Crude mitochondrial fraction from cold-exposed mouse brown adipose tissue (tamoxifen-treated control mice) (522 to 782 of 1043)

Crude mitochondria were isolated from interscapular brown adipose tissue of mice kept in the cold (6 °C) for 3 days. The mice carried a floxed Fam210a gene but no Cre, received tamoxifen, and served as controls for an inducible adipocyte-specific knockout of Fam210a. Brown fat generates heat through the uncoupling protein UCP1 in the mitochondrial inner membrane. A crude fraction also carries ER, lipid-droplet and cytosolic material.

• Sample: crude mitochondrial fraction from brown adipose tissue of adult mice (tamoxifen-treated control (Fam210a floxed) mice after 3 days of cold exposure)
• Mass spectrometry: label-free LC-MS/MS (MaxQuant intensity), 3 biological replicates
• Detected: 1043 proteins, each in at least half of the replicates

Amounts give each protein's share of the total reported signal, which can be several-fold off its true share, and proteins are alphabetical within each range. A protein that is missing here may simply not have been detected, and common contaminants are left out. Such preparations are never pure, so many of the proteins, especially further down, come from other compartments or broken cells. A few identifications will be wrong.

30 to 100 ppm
• Acacb Acetyl-CoA carboxylase 2 [E9Q4Z2]
• Acad12 Acyl-Coenzyme A dehydrogenase family, member 12 [D3Z7X0]
• Actn4 Alpha-actinin-4 [P57780]
• Afg3l1 Mitochondrial inner membrane m-AAA protease component AFG3L1 [Q920A7]
• Akr7a2 Aflatoxin B1 aldehyde reductase member 2 [Q8CG76]
• Apoa1 Apolipoprotein A-I [Q00623]
• Aqp7 Aquaporin-7 [O54794]
• Asah1 Acid ceramidase [Q9WV54]
• Atad1 Outer mitochondrial transmembrane helix translocase [Q9D5T0]
• Atp6v1a V-type proton ATPase catalytic subunit A [P50516]
• Atp6v1e1/Atp6v1e2 V-type proton ATPase subunit E 1 [P50518]
• Atpaf2 ATP synthase mitochondrial F1 complex assembly factor 2 [Q91YY4]
• Bckdk Branched-chain alpha-ketoacid dehydrogenase kinase [O55028]
• Bola3 BolA-like protein 3 [Q8CEI1]
• Ccdc69 Coiled-coil domain-containing protein 69 [Q3TCJ8]
• Cd81 CD81 antigen [P35762]
• Cdc42 Cell division control protein 42 homolog [P60766]
• Cend1 Cell cycle exit and neuronal differentiation protein 1 [Q9JKC6]
• Cfl1 Cofilin-1 [P18760]
• Chmp4b Charged multivesicular body protein 4b [Q9D8B3]
• Clpb Mitochondrial disaggregase [Q60649]
• Cox7b Cytochrome c oxidase subunit 7B, mitochondrial [P56393]
• Cspg4 Chondroitin sulfate proteoglycan 4 [Q8VHY0]
• Cyp27a1 Sterol 26-hydroxylase, mitochondrial [Q9DBG1]
• Dap3 Small ribosomal subunit protein mS29 [Q9ER88]
• Ddt D-dopachrome decarboxylase [O35215]
• Dgat1 Diacylglycerol O-acyltransferase 1 [Q9Z2A7]
• Fabp3 Fatty acid-binding protein, heart [P11404]
• Fahd1 Oxaloacetate tautomerase FAHD1, mitochondrial [Q8R0F8]
• Fdxr NADPH:adrenodoxin oxidoreductase, mitochondrial [Q61578]
• Fmo1 Flavin-containing monooxygenase 1 [P50285]
• Ftl1 Ferritin light chain 1 [P29391]
• Ganab Neutral alpha-glucosidase AB [Q8BHN3]
• Gnai2/Gnai1 Guanine nucleotide-binding protein G(i) subunit alpha-2 [P08752]
• Gpx1 Glutathione peroxidase 1 [P11352]
• Grsf1 G-rich sequence factor 1 [Q8C5Q4]
• Gstz1 Maleylacetoacetate isomerase [Q9WVL0]
• H1-2 Histone H1.2 [P15864]
• Hint3 Adenosine 5'-monophosphoramidase HINT3 [Q9CPS6]
• Hsd11b1 11-beta-hydroxysteroid dehydrogenase 1 [P50172]
• Hsp90aa1 Heat shock protein HSP 90-alpha [P07901]
• Hspb1 Heat shock protein beta-1 [P14602]
• Isca1 Iron-sulfur cluster assembly 1 homolog, mitochondrial [Q9D924]
• Isca2 Iron-sulfur cluster assembly 2 homolog, mitochondrial [Q9DCB8]
• L2hgdh L-2-hydroxyglutarate dehydrogenase, mitochondrial [Q91YP0]
• Lgals1 Galectin-1 [P16045]
• Lman2 Vesicular integral-membrane protein VIP36 [Q9DBH5]
• Lonp2 Lon protease homolog 2, peroxisomal [Q9DBN5]
• Lpl Lipoprotein lipase [P11152]
• Maip1 m-AAA protease-interacting protein 1, mitochondrial [Q8BHE8]
• Maoa Amine oxidase [flavin-containing] A [Q64133]
• Mcat Malonyl-CoA-acyl carrier protein transacylase, mitochondrial [Q8R3F5]
• Mcur1 Mitochondrial calcium uniporter regulator 1 [Q9CXD6]
• Mff Mitochondrial fission factor [Q6PCP5]
• Miga2 Mitoguardin 2 [Q8BK03]
• Mme Neprilysin [Q61391]
• Mpp1 55 kDa erythrocyte membrane protein [P70290]
• Mrpl1 Large ribosomal subunit protein uL1m [Q99N96]
• Mrpl10 Large ribosomal subunit protein uL10m [Q3TBW2]
• Mrpl11 Large ribosomal subunit protein uL11m [Q9CQF0]
• Mrpl19 Large ribosomal subunit protein bL19m [Q9D338]
• Mrpl23 Large ribosomal subunit protein uL23m [O35972]
• Mrpl3 Large ribosomal subunit protein uL3m [Q99N95]
• Mrpl40 Large ribosomal subunit protein mL40 [Q9Z2Q5]
• Mrpl43 Large ribosomal subunit protein mL43 [Q99N89]
• Mrpl50 Large ribosomal subunit protein mL50 [Q8VDT9]
• Mrpl58 Large ribosomal subunit protein mL62 [Q8R035]
• Mrps16 Small ribosomal subunit protein bS16m [Q9CPX7]
• Mrps18b Small ribosomal subunit protein mS40 [Q99N84]
• Mrps2 Small ribosomal subunit protein uS2m [Q924T2]
• Mrps26 Small ribosomal subunit protein mS26 [Q80ZS3]
• Mrps28 Small ribosomal subunit protein bS1m [Q9CY16]
• Mrps30 Large ribosomal subunit protein mL65 [Q9D0G0]
• Mrps35 Small ribosomal subunit protein mS35 [Q8BJZ4]
• Mrps5 Small ribosomal subunit protein uS5m [Q99N87]
• Mrps6 Small ribosomal subunit protein bS6m [P58064]
• Mt-Cyb Cytochrome b [P00158]
• Mtus1 Microtubule-associated tumor suppressor 1 homolog [Q5HZI1]
• Myl6 Myosin light polypeptide 6 [Q60605]
• Naxd ATP-dependent (S)-NAD(P)H-hydrate dehydratase [Q9CZ42]
• Ndrg2 Protein NDRG2 [Q9QYG0]
• Nfs1 Cysteine desulfurase [Q9Z1J3]
• Nfu1 NFU1 iron-sulfur cluster scaffold homolog, mitochondrial [Q9QZ23]
• Nlrx1 NLR family member X1 [Q3TL44]
• Nudt12 NAD-capped RNA hydrolase NUDT12 [Q9DCN1]
• Nudt13 NAD(P)H pyrophosphatase NUDT13, mitochondrial [Q8JZU0]
• Parl Presenilin-associated rhomboid-like protein, mitochondrial [Q5XJY4]
• Pcbd2 Pterin-4-alpha-carbinolamine dehydratase 2 [Q9CZL5]
• Pck1 Phosphoenolpyruvate carboxykinase, cytosolic [GTP] [Q9Z2V4]
• Pdp2 [Pyruvate dehydrogenase [acetyl-transferring]]-phosphatase 2, mitochondrial [Q504M2]
• Pgm1 Phosphoglucomutase-1 [Q9D0F9]
• Pitrm1 Presequence protease, mitochondrial [Q8K411]
• Pmpcb Mitochondrial-processing peptidase subunit beta [Q9CXT8]
• Pnkd Probable thioesterase PNKD [Q69ZP3]
• Pnpla8 Calcium-independent phospholipase A2-gamma [Q8K1N1]
• Pnpt1 Polyribonucleotide nucleotidyltransferase 1, mitochondrial [Q8K1R3]
• Por NADPH--cytochrome P450 reductase [P37040]
• Prdx2 Peroxiredoxin-2 [Q61171]
• Prdx6 Peroxiredoxin-6 [O08709]
• Prkcsh Glucosidase 2 subunit beta [O08795]
• Ptpmt1 Phosphatidylglycerophosphatase and protein-tyrosine phosphatase 1 [Q66GT5]
• Rab18 Ras-related protein Rab-18 [P35293]
• Rab35 Ras-related protein Rab-35 [Q6PHN9]
• Rala Ras-related protein Ral-A [P63321]
• Rdh13 Retinol dehydrogenase 13 [Q8CEE7]
• Rhot2 Mitochondrial Rho GTPase 2 [Q8JZN7]
• Rmnd1 Required for meiotic nuclear division protein 1 homolog [Q8CI78]
• Rplp2 Large ribosomal subunit protein P2 [P99027]
• Rpn1 Dolichyl-diphosphooligosaccharide--protein glycosyltransferase subunit 1 [Q91YQ5]
• Rtn4 Reticulon-4 [Q99P72]
• Rtn4ip1 NAD(P)H oxidoreductase RTN4IP1, mitochondrial [Q924D0]
• Sars2 Serine--tRNA ligase, mitochondrial [Q9JJL8]
• Scd1 Acyl-CoA desaturase 1 [P13516]
• Sdhaf2 Succinate dehydrogenase assembly factor 2, mitochondrial [Q8C6I2]
• Sdr39u1 Epimerase family protein SDR39U1 [Q5M8N4]
• Serhl Serine hydrolase-like protein [Q9EPB5]
• Serpina1d/Serpina1b/Serpina1e Alpha-1-antitrypsin 1-4 [Q00897]
• Sgcd Delta-sarcoglycan [P82347]
• Slc25a32 Solute carrier family 25 member 32 [Q8BMG8]
• Smim20 Small integral membrane protein 20 [D3Z7Q2]
• Sqor Sulfide:quinone oxidoreductase, mitochondrial [Q9R112]
• Ssbp1 Single-stranded DNA-binding protein, mitochondrial [Q9CYR0]
• Suox Sulfite oxidase, mitochondrial [Q8R086]
• Timm10b Mitochondrial import inner membrane translocase subunit Tim10 B [Q9WV96]
• Timm22 Mitochondrial import inner membrane translocase subunit Tim22 [Q9CQ85]
• Tmem126b Complex I assembly factor TMEM126B, mitochondrial [Q9D1R1]
• Tomm5 Mitochondrial import receptor subunit TOM5 homolog [B1AXP6]
• Tpp1 Tripeptidyl-peptidase 1 [O89023]
• Vcp Transitional endoplasmic reticulum ATPase [Q01853]
• Yme1l1 ATP-dependent zinc metalloprotease YME1L1 [O88967]
• Ywhae 14-3-3 protein epsilon [P62259]
• Ywhaz 14-3-3 protein zeta/delta [P63101]

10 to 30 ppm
• Abcb10 ATP-binding cassette sub-family B member 10, mitochondrial [Q9JI39]
• Abcb7 Iron-sulfur clusters transporter ABCB7, mitochondrial [Q61102]
• Acat2 Acetyl-CoA acetyltransferase, cytosolic [Q8CAY6]
• Acyp2 Acylphosphatase-2 [P56375]
• Agpat3 1-acyl-sn-glycerol-3-phosphate acyltransferase gamma [Q9D517]
• Ahcyl1 S-adenosylhomocysteine hydrolase-like protein 1 [Q80SW1]
• Amacr Alpha-methylacyl-CoA racemase [O09174]
• Atl3 Atlastin-3 [Q91YH5]
• Atp6v1g1 V-type proton ATPase subunit G 1 [Q9CR51]
• B2m Beta-2-microglobulin [P01887]
• Bpnt1 3'(2'),5'-bisphosphate nucleotidase 1 [Q9Z0S1]
• Calu Calumenin [O35887]
• Capzb F-actin-capping protein subunit beta [P47757]
• Cd151 CD151 antigen [O35566]
• Cmpk1 UMP-CMP kinase [Q9DBP5]
• Coq5 2-methoxy-6-polyprenyl-1,4-benzoquinol methylase, mitochondrial [Q9CXI0]
• Crip2 Cysteine-rich protein 2 [Q9DCT8]
• Ctsf Cathepsin F [Q9R013]
• Cxadr Coxsackievirus and adenovirus receptor homolog [P97792]
• Cyb5r1 NADH-cytochrome b5 reductase 1 [Q9DB73]
• Cyp2b10 Cytochrome P450 2B10 [P12791]
• Dag1 Dystroglycan 1 [Q62165]
• Dglucy D-glutamate cyclase, mitochondrial [Q8BH86]
• Dhrs1 Dehydrogenase/reductase SDR family member 1 [Q99L04]
• Dpep1 Dipeptidase 1 [P31428]
• Echdc2 Enoyl-CoA hydratase domain-containing protein 2, mitochondrial [Q3TLP5]
• Erlin2 Erlin-2 [Q8BFZ9]
• Ethe1 Persulfide dioxygenase ETHE1, mitochondrial [Q9DCM0]
• F11r Junctional adhesion molecule A [O88792]
• Fabp5 Fatty acid-binding protein 5 [Q05816]
• Fam136a Protein FAM136A [Q9CR98]
• Fech Ferrochelatase, mitochondrial [P22315]
• Fkbp2 Peptidyl-prolyl cis-trans isomerase FKBP2 [P45878]
• Fth1 Ferritin heavy chain [P09528]
• Gdi2 Rab GDP dissociation inhibitor beta [Q61598]
• Gfm2 Ribosome-releasing factor 2, mitochondrial [Q8R2Q4]
• Gnao1 Guanine nucleotide-binding protein G(o) subunit alpha [P18872]
• Gnaq Guanine nucleotide-binding protein G(q) subunit alpha [P21279]
• Gng5 Guanine nucleotide-binding protein G(I)/G(S)/G(O) subunit gamma-5 [Q80SZ7]
• Grhpr Glyoxylate reductase/hydroxypyruvate reductase [Q91Z53]
• Gsn Gelsolin [P13020]
• Gstp1/Gstp2 Glutathione S-transferase P 1 [P19157]
• Gypc/Cntnap2 Glycophorin-C [Q78HU7]
• H1-4 Histone H1.4 [P43274]
• Hagh Hydroxyacylglutathione hydrolase, mitochondrial [Q99KB8]
• Hdhd3 Haloacid dehalogenase-like hydrolase domain-containing protein 3 [Q9CYW4]
• Hdhd5 Haloacid dehalogenase-like hydrolase domain-containing 5 [Q91WM2]
• Hint1 Adenosine 5'-monophosphoramidase HINT1 [P70349]
• Lamtor3 Ragulator complex protein LAMTOR3 [O88653]
• Lamtor5 Ragulator complex protein LAMTOR5 [Q9D1L9]
• Ldhd Probable D-lactate dehydrogenase, mitochondrial [Q7TNG8]
• Lias Lipoyl synthase, mitochondrial [Q99M04]
• Lrrc59 Leucine-rich repeat-containing protein 59 [Q922Q8]
• Ly6c1/Ly6c2 Lymphocyte antigen 6C1 [P0CW02]
• Lyrm4 LYR motif-containing protein 4 [Q8K215]
• Lyrm7 Complex III assembly factor LYRM7 [Q9DA03]
• Marchf5 E3 ubiquitin-protein ligase MARCHF5 [Q3KNM2]
• Marcks Myristoylated alanine-rich C-kinase substrate [P26645]
• Mbp Myelin basic protein [P04370]
• Mmab Corrinoid adenosyltransferase MMAB [Q9D273]
• Mpv17 Mitochondrial inner membrane protein Mpv17 [P19258]
• Mrpl13 Large ribosomal subunit protein uL13m [Q9D1P0]
• Mrpl14 Large ribosomal subunit protein uL14m [Q9D1I6]
• Mrpl18 Large ribosomal subunit protein uL18m [Q9CQL5]
• Mrpl22 Large ribosomal subunit protein uL22m [Q8BU88]
• Mrpl27 Large ribosomal subunit protein bL27m [Q99N92]
• Mrpl32 Large ribosomal subunit protein bL32m [Q9DCI9]
• Mrpl39 Large ribosomal subunit protein mL39 [Q9JKF7]
• Mrpl4 Large ribosomal subunit protein uL4m [Q9DCU6]
• Mrpl42 Large ribosomal subunit protein mL42 [Q9CPV3]
• Mrpl44 Large ribosomal subunit protein mL44 [Q9CY73]
• Mrpl45 Large ribosomal subunit protein mL45 [Q9D0Q7]
• Mrpl47 Large ribosomal subunit protein uL29m [Q8K2Y7]
• Mrpl49 Large ribosomal subunit protein mL49 [Q9CQ40]
• Mrpl53 Large ribosomal subunit protein mL53 [Q9D1H8]
• Mrpl54 Large ribosomal subunit protein mL54 [Q9CPW3]
• Mrpl9 Large ribosomal subunit protein bL9m [Q99N94]
• Mrps10 Small ribosomal subunit protein uS10m [Q80ZK0]
• Mrps15 Small ribosomal subunit protein uS15m [Q9DC71]
• Mrps21 Small ribosomal subunit protein bS21m [P58059]
• Mrps31 Small ribosomal subunit protein mS31 [Q61733]
• Msn Moesin [P26041]
• Msra Mitochondrial peptide methionine sulfoxide reductase [Q9D6Y7]
• Mtfr1l Mitochondrial fission regulator 1-like [Q9CWE0]
• Mtpap Poly(A) RNA polymerase, mitochondrial [Q9D0D3]
• Mtres1 Mitochondrial transcription rescue factor 1 [Q9CQF4]
• Ncbp2as2 Ncbp2 antisense 2 (head to head) [A0A0J9YTR2]
• Npc2 NPC intracellular cholesterol transporter 2 [Q9Z0J0]
• Oxnad1 Oxidoreductase NAD-binding domain-containing protein 1 [Q8VE38]
• Pebp1 Phosphatidylethanolamine-binding protein 1 [P70296]
• Plin4 Perilipin-4 [O88492]
• Ppt1 Palmitoyl-protein thioesterase 1 [O88531]
• Prkar2b cAMP-dependent protein kinase type II-beta regulatory subunit [P31324]
• Q91V76 Ester hydrolase C11orf54 homolog
• Qdpr Dihydropteridine reductase [Q8BVI4]
• Rab21 Ras-related protein Rab-21 [P35282]
• Rab2a Ras-related protein Rab-2A [P53994]
• Rab5b Ras-related protein Rab-5B [P61021]
• Ralb Ras-related protein Ral-B [Q9JIW9]
• Rdh14 Retinol dehydrogenase 14 [Q9ERI6]
• Rpl12 Large ribosomal subunit protein uL11 [P35979]
• Rplp0 Large ribosomal subunit protein uL10 [P14869]
• Rpn2 Dolichyl-diphosphooligosaccharide--protein glycosyltransferase subunit 2 [Q9DBG6]
• Rtn3 Reticulon-3 [Q9ES97]
• Sacm1l Phosphatidylinositol-3-phosphatase SAC1 [Q9EP69]
• Sco2 Protein SCO2 homolog, mitochondrial [Q8VCL2]
• Scpep1 Retinoid-inducible serine carboxypeptidase [Q920A5]
• Sirt5 NAD-dependent protein deacylase sirtuin-5, mitochondrial [Q8K2C6]
• Slc12a2 Solute carrier family 12 member 2 [P55012]
• Slc25a10 Mitochondrial dicarboxylate carrier [Q9QZD8]
• Slc25a16 Solute carrier family 25 member 16 [Q8C0K5]
• Slc27a2 Long-chain fatty acid transport protein 2 [O35488]
• Slc2a4 Solute carrier family 2, facilitated glucose transporter member 4 [P14142]
• Slc36a2 Proton-coupled amino acid transporter 2 [Q8BHK3]
• Smim26 Gene model 561, (NCBI) [Q3V460]
• Snap23 Synaptosomal-associated protein 23 [O09044]
• Synj2bp Synaptojanin-2-binding protein [Q9D6K5]
• Tamm41 Phosphatidate cytidylyltransferase, mitochondrial [Q3TUH1]
• Thrsp Thyroid hormone-inducible hepatic protein [Q62264]
• Timmdc1 Complex I assembly factor TIMMDC1, mitochondrial [Q8BUY5]
• Tln1 Talin-1 [P26039]
• Tmem135 Transmembrane protein 135 [Q9CYV5]
• Tmem65 Transmembrane protein 65 [Q4VAE3]
• Uqcc1 Ubiquinol-cytochrome c reductase complex assembly factor 1 [Q9CWU6]
• Uqcc4 Ubiquinol-cytochrome c reductase complex assembly factor 4 [Q6RUT7]
• Uqcc5 Ubiquinol-cytochrome c reductase complex assembly factor 5 [Q8C1Q6]
• Vamp3/Vamp2 Vesicle-associated membrane protein 3 [P63024]
• Vcl Vinculin [Q64727]
• Ywhaq 14-3-3 protein theta [P68254]